## Syntaxin-12 (Stx12) in Mus musculus (entries 1 to 218 of 437)

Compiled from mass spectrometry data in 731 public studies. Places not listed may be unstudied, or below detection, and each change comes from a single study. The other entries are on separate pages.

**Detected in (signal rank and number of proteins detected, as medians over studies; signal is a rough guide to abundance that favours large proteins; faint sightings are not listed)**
  liver endothelial cells [rank 260 of 4100 (1 study)]
  nucleus pulposus [rank 460 of 4300 (1 study)]
  brain endothelial cells [rank 420 of 3100 (7 studies, 240 to 720)]
  mast cells [rank 640 of 6600 (1 study)]
  liver-recruited macrophages [rank 540 of 4600 (1 study)]
  glomerular endothelial cells [rank 530 of 4000 (1 study)]
  splenic red pulp macrophages [rank 670 of 6400 (1 study)]
  cultured hippocampal neurons [rank 560 of 4400 (1 study)]
  macrophages [rank 670 of 5500 (2 studies, 380 to 950)]
  primary neurons [rank 870 of 9200 (1 study)]
  cortical neurons (Mus musculus with West Nile virus) [rank 650 of 4800 (1 study)]
  peritoneal macrophages [rank 780 of 6800 (1 study)]
  GT1-7 cells [rank 590 of 3700 (1 study)]
  sperm [rank 620 of 4200 (3 studies, 320 to 980)]
  intestine [rank 850 of 7600 (3 studies, 820 to 1800)]
  round spermatids [rank 770 of 6100 (2 studies, 660 to 870)]
  gonadal white adipocytes [rank 870 of 7600 (1 study)]
  spinal cord macrophages [rank 940 of 8400 (1 study)]
  liver sinusoidal endothelial cells [rank 830 of 6500 (1 study)]
  intestinal epithelial cells [rank 900 of 7300 (1 study)]
  spermatocytes [rank 880 of 7000 (1 study)]
  Neuro-2a cells [rank 760 of 5200 (4 studies, 480 to 1100)]
  cultured microglia [rank 880 of 7000 (1 study)]
  testis [rank 800 of 5500 (8 studies, middle half 770 to 1000)]
  renal proximal tubule cells [rank 490 of 2000 (1 study)]
  Hoxb8-derived macrophages [rank 840 of 5100 (2 studies, 590 to 1100)]
  hippocampal CA pyramidal cell layer [rank 720 of 3800 (1 study)]
  cerebral cortex [rank 830 of 4800 (14 studies, middle half 780 to 1000)]
  striatum [rank 870 of 5100 (9 studies, middle half 790 to 1300)]
  small intestine [rank 1000 of 6900 (1 study)]
  aortic arch [rank 540 of 1900 (2 studies, 500 to 580)]
  cortical neurons [rank 860 of 4900 (9 studies, middle half 730 to 1100)]
  visceral adipose tissue [rank 990 of 6300 (2 studies, 800 to 1200)]
  olfactory bulb [rank 770 of 3600 (3 studies, 370 to 880)]
  subcutaneous white adipose tissue [rank 1000 of 6100 (3 studies, 840 to 2500)]
  frontal cortex [rank 840 of 4200 (3 studies, 450 to 900)]
  1-cell embryo [rank 590 of 2000 (2 studies, 480 to 690)]
  kidney glomerulus [rank 1300 of 8800 (1 study)]
  subcutaneous adipose tissue [rank 1100 of 6200 (2 studies, 800 to 1300)]
  dentate gyrus granule cell layer [rank 830 of 3700 (1 study)]
  pancreatic islets [rank 1000 of 5700 (6 studies, 940 to 2100)]
  lung tumor [rank 970 of 5000 (2 studies, 800 to 1100)]
  tenocytes [rank 1100 of 6200 (1 study)]
  corpus callosum [rank 990 of 5100 (2 studies, 730 to 1200)]
  hypothalamus [rank 870 of 3900 (9 studies, middle half 800 to 1200)]
  mixed forebrain culture [rank 800 of 3300 (1 study)]
  spinal cord stem cell cultures [rank 990 of 4900 (1 study)]
  astrocytes [rank 1200 of 6800 (2 studies, 820 to 1500)]
  cortex [rank 930 of 4200 (3 studies, 900 to 1200)]
  2-cell embryo [rank 620 of 1800 (2 studies, 610 to 620)]
  4-cell embryo [rank 600 of 1700 (4 studies, 480 to 1100)]
  small intestine epithelium [rank 950 of 4200 (2 studies, 780 to 1100)]
  inhibitory forebrain neurons [rank 900 of 3800 (1 study)]
  hepatocytes [rank 1200 of 6600 (3 studies, 420 to 3100)]
  forebrain [rank 1000 of 4700 (2 studies, 640 to 1400)]
  brainstem [rank 1000 of 5000 (2 studies, 660 to 1400)]
  hippocampus [rank 950 of 4100 (48 studies, middle half 790 to 1100)]
  pancreatic cancer cells [rank 1300 of 7100 (1 study)]
  dorsal root ganglion [rank 1300 of 7900 (3 studies, 890 to 2800)]
  bone marrow-derived macrophages (Mus musculus with Mycobacterium avium) [rank 700 of 2100 (1 study)]
  sciatic nerve [rank 1100 of 5500 (6 studies, 900 to 1900)]
  BV-2 cells [rank 1200 of 6000 (5 studies, 1100 to 2600)]
  8-cell embryo [rank 670 of 1900 (4 studies, 520 to 1400)]
  aorta [rank 980 of 4000 (4 studies, 600 to 1800)]
  intestinal crypts [rank 970 of 3800 (2 studies, 900 to 1000)]
  hippocampal neurons [rank 1400 of 7300 (2 studies, 1000 to 1700)]
  thalamus [rank 1200 of 5200 (2 studies, 970 to 1400)]
  oocytes [rank 860 of 2800 (6 studies, 770 to 1300)]
  mesangial cells [rank 960 of 3500 (1 study)]
  epididymal white adipose tissue [rank 1100 of 4800 (5 studies, 890 to 1400)]
  colon epithelial cells [rank 1100 of 4700 (5 studies, 1100 to 3100)]
  cortical cultures [rank 840 of 2700 (2 studies, 600 to 1100)]
  cortico-hippocampal neurons [rank 1000 of 3800 (1 study)]
  cortical cultures (Mus musculus with Human alphaherpesvirus 1) [rank 1000 of 4100 (1 study)]
  aortic root [rank 810 of 2400 (1 study)]
  pancreatic cancer organoids [rank 1200 of 5100 (1 study)]
  paw skin [rank 1400 of 6900 (2 studies, 1300 to 1400)]
  CGR8 cells [rank 1300 of 6000 (1 study)]
  spinal cord neural stem cells [rank 1200 of 5400 (1 study)]
  small cell lung cancer cells [rank 1300 of 5700 (1 study)]
  prefrontal cortex [rank 1300 of 5600 (4 studies, 880 to 2000)]
  bEnd.3 cells [rank 1300 of 5300 (2 studies, 1100 to 1400)]
  metaphase II oocytes [rank 700 of 1600 (1 study)]
  muscle-tendon junction [rank 1000 of 3400 (1 study)]
  gastric epithelial cells [rank 1200 of 4400 (1 study)]
  cerebral microvessels [rank 850 of 2300 (1 study)]
  brain [rank 1200 of 4400 (46 studies, middle half 900 to 1500)]
  cerebellum [rank 1100 of 3600 (11 studies, middle half 790 to 1200)]
  colon epithelium (Mus musculus with Citrobacter rodentium) [rank 1400 of 6300 (1 study)]
  bone marrow-derived macrophages [rank 1100 of 3600 (13 studies, middle half 940 to 1300)]
  intestinal villus [rank 580 of 1000 (1 study)]
  microglia [rank 1400 of 6000 (9 studies, middle half 910 to 1600)]
  preosteoclasts [rank 1400 of 5600 (1 study)]
  MII oocytes [rank 1400 of 5200 (3 studies, 790 to 2500)]
  cardiac outflow tract [rank 1500 of 6200 (1 study)]
  brown adipose tissue [rank 1200 of 4300 (11 studies, middle half 820 to 1600)]
  MutuDC cells [rank 1500 of 6400 (1 study)]
  suprachiasmatic nucleus [rank 730 of 1500 (1 study)]
  left ventricle [rank 1300 of 4800 (5 studies, 1200 to 3200)]
  intestinal crypt (Paneth cell-enriched) [rank 600 of 1000 (1 study)]
  glomerulus [rank 1200 of 4200 (5 studies, 500 to 1900)]
  cortical GFP-negative cells [rank 1100 of 3200 (1 study)]
  embryonic fibroblasts [rank 1400 of 5300 (24 studies, middle half 1100 to 1700)]
  bone marrow-derived dendritic cells [rank 1000 of 2900 (2 studies, 980 to 1100)]
  MEF cells [rank 1400 of 5100 (1 study)]
  Paneth cells (Mus musculus with Salmonella enterica) [rank 1300 of 4600 (1 study)]
  tendon [rank 1100 of 3000 (2 studies, 940 to 1200)]
  B16 cells [rank 1500 of 5600 (1 study)]
  skeletal muscle endothelial cells [rank 560 of 810 (1 study)]
  hepatoma cells [rank 1800 of 8600 (1 study)]
  circle of Willis [rank 1200 of 4000 (1 study)]
  lung [rank 1400 of 5000 (21 studies, middle half 1100 to 1800)]
  MPC3 cells [rank 1000 of 2500 (1 study)]
  pulmonary artery smooth muscle cells [rank 940 of 2200 (1 study)]
  Hepa 1-6 cells [rank 1600 of 6100 (2 studies, 1500 to 1600)]
  embryonic cerebral cortex [rank 1600 of 6200 (2 studies, 1400 to 1700)]
  spinal cord [rank 1200 of 3400 (4 studies, 720 to 1400)]
  primary myoblasts [rank 1400 of 5000 (2 studies, 1000 to 1800)]
  stomach [rank 1700 of 7700 (3 studies, 780 to 3100)]
  fibroblasts [rank 1600 of 6400 (2 studies, 1400 to 1800)]
  lung endothelial cells [rank 600 of 900 (1 study)]
  dentate gyrus [rank 1200 of 3800 (2 studies, 950 to 1500)]
  Paneth cells [rank 1400 of 4600 (1 study)]
  neural retina [rank 1600 of 6200 (2 studies, 1100 to 2000)]
  retina [rank 1300 of 4400 (13 studies, middle half 1100 to 1400)]
  C2C12 cells [rank 1600 of 6100 (2 studies, 1500 to 1700)]
  nucleus accumbens [rank 880 of 1900 (3 studies, 800 to 1000)]
  cancer-associated fibroblasts [rank 1500 of 5500 (1 study)]
  adipose tissue [rank 1700 of 6500 (1 study)]
  neural stem cells [rank 1300 of 4000 (3 studies, 1100 to 1600)]
  CLU177 cells [rank 1400 of 4100 (1 study)]
  bone marrow-derived dendritic cells (Mus musculus with Murine coronavirus) [rank 1100 of 2600 (1 study)]
  primary hepatocytes [rank 1500 of 4900 (2 studies, 910 to 2100)]
  back skin [rank 1300 of 3600 (1 study)]
  morula [rank 1000 of 2400 (4 studies, 680 to 1600)]
  neocortex [rank 1500 of 5100 (1 study)]
  pericytes [rank 1500 of 5000 (1 study)]
  RIL-175 cells [rank 940 of 1900 (1 study)]
  alveolar type 2 cells [rank 1300 of 3700 (1 study)]
  calvarial osteoblasts [rank 1500 of 4800 (1 study)]
  jejunum [rank 1600 of 5400 (3 studies, 1500 to 2600)]
  medial prefrontal cortex [rank 1100 of 2400 (1 study)]
  germinal vesicle oocytes [rank 1400 of 3800 (2 studies, 750 to 2000)]
  heart left ventricle [rank 1400 of 4200 (5 studies, 1300 to 2300)]
  right ventricle [rank 1600 of 4900 (3 studies, 1200 to 2900)]
  kidney abscess (Mus musculus with Staphylococcus aureus) [rank 1000 of 2100 (1 study)]
  intestinal organoids [rank 1500 of 4600 (3 studies, 1400 to 1700)]
  skin fibroblasts [rank 1600 of 5400 (1 study)]
  pancreas [rank 1900 of 7000 (3 studies, 1800 to 2300)]
  motor cortex [rank 1000 of 2100 (1 study)]
  forebrain excitatory neurons [rank 1500 of 4700 (1 study)]
  peritoneal exudate cells [rank 1600 of 4700 (1 study)]
  alveolar macrophages [rank 1400 of 4000 (1 study)]
  late 2-cell embryo [rank 1700 of 5200 (2 studies, 1100 to 2200)]
  reticulocytes [rank 1000 of 1900 (1 study)]
  J774A.1 cells [rank 1800 of 5900 (1 study)]
  prostate [rank 1300 of 3100 (2 studies, 1200 to 1400)]
  ovary [rank 1900 of 6900 (2 studies, 1400 to 2400)]
  osteoclasts [rank 1400 of 3400 (1 study)]
  podocytes [rank 1700 of 5500 (2 studies, 1200 to 2300)]
  lung fibroblasts [rank 2000 of 7100 (1 study)]
  oocytes and preimplantation embryos [rank 1200 of 2600 (1 study)]
  NSC-34 cells [rank 1900 of 6300 (1 study)]
  peritoneal mast cells [rank 1600 of 4700 (1 study)]
  dorsal root ganglion macrophages [rank 1000 of 1900 (1 study)]
  lymph node fibroblastic reticular cells [rank 1300 of 2800 (1 study)]
  forepaw [rank 1400 of 3500 (1 study)]
  superior mesenteric artery [rank 1200 of 2400 (1 study)]
  kidney cortex [rank 1000 of 1800 (1 study)]
  ventral tegmental area [rank 1400 of 3200 (1 study)]
  kidney medullary cells [rank 1600 of 4200 (1 study)]
  medial forebrain bundle [rank 940 of 1500 (1 study)]
  sublingual gland [rank 1500 of 3900 (1 study)]
  posterior presomitic mesoderm [rank 2100 of 7400 (1 study)]
  late 1-cell embryo [rank 1800 of 5200 (2 studies, 1200 to 2400)]
  blastocyst [rank 1600 of 4300 (4 studies, 1100 to 2900)]
  RAW264.7 cells (Mus musculus with Streptococcus suis) [rank 1300 of 2800 (1 study)]
  left atrium [rank 1900 of 5300 (2 studies, 1400 to 2400)]
  head [rank 2000 of 5800 (1 study)]
  bone marrow neutrophils [rank 1600 of 3700 (2 studies, 1500 to 1600)]
  C2C12 myotubes [rank 1600 of 3700 (4 studies, 1100 to 1800)]
  skeletal muscle [rank 1600 of 3800 (8 studies, middle half 1500 to 1900)]
  ventral mesencephalon [rank 1000 of 1500 (1 study)]
  heart [rank 1600 of 3900 (27 studies, middle half 1300 to 2000)]
  full-grown oocytes [rank 1500 of 3200 (2 studies, 550 to 2400)]
  immortalized bone marrow-derived macrophages [rank 1700 of 4400 (5 studies, 850 to 3600)]
  mIMCD-3 cells [rank 1900 of 5100 (2 studies, 1600 to 2100)]
  Hoxb8 progenitor cells [rank 1800 of 4800 (1 study)]
  MIN6 cells [rank 2000 of 5600 (2 studies, 1100 to 2800)]
  BMA3.1A7 cells [rank 2000 of 5500 (1 study)]
  colon [rank 1700 of 3900 (9 studies, middle half 1400 to 1900)]
  somites [rank 2300 of 7500 (1 study)]
  right atrium [rank 2000 of 5500 (2 studies, 1400 to 2500)]
  thoracic aorta [rank 2400 of 7900 (1 study)]
  KP-1 cells [rank 1600 of 3600 (1 study)]
  anterior presomitic mesoderm [rank 2400 of 7500 (1 study)]
  skin [rank 1400 of 2700 (3 studies, 1300 to 1800)]
  soleus muscle [rank 1800 of 4500 (6 studies, 530 to 2200)]
  lens [rank 1500 of 3200 (1 study)]
  cecum [rank 1800 of 4200 (1 study)]
  muscle satellite cells [rank 1400 of 2700 (1 study)]
  3T3-L1 adipocytes [rank 1500 of 3000 (1 study)]
  embryo head [rank 2400 of 7400 (1 study)]
  tibialis anterior muscle [rank 1300 of 2400 (2 studies, 1200 to 1500)]
  neuroblastoma tumor [rank 2500 of 8200 (2 studies, 2000 to 3000)]
  LLC cells [rank 2000 of 5500 (1 study)]
  bone marrow [rank 1900 of 4400 (4 studies, 980 to 3400)]
  femur [rank 2200 of 6200 (1 study)]
  spermatogonia [rank 2200 of 5900 (2 studies, 1600 to 2700)]
  hippocampal slice culture [rank 1200 of 1800 (1 study)]
  RAW264.7 cells [rank 2000 of 5100 (4 studies, 1200 to 2400)]
  kidney [rank 2100 of 5100 (19 studies, middle half 2000 to 2600)]
  liver [rank 2100 of 5200 (64 studies, middle half 1800 to 2500)]
  glomeruli [rank 2900 of 9700 (1 study)]
  submandibular gland [rank 1800 of 3900 (1 study)]
  fetal liver HSPCs [rank 1800 of 3800 (1 study)]
  immortalized macrophages [rank 2100 of 4900 (1 study)]
  spleen T cells [rank 1700 of 3300 (1 study)]